## BCAT6 – Branched-chain-amino-acid aminotransferase 6, Arabidopsis thaliana [Q9LPM9]

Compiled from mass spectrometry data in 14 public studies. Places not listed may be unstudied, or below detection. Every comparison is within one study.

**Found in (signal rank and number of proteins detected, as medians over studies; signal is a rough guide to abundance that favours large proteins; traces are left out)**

embryo — rank 1200 of 1900 (1 study)
seedling — rank 2500 of 5100 (2 studies, 1700 to 3300)
cultured cells — rank 2200 of 3500 (3 studies, 1900 to 2200)
root — rank 3300 of 7100 (4 studies, 3200 to 4600)
whole plant — rank 5100 of 8400 (2 studies, 4000 to 6300)

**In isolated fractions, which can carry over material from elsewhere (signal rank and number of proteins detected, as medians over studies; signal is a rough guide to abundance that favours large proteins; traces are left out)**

cell suspension culture, soluble fraction — rank 1500 of 6000 (1 study)

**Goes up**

nitrogen starvation vs control with nitrogen, in Arabidopsis thaliana Col-0 plants: 6.6× (n=4)

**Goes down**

light-grown vs dark-grown, in Arabidopsis thaliana cell suspension cultures: 1.7× (n=4)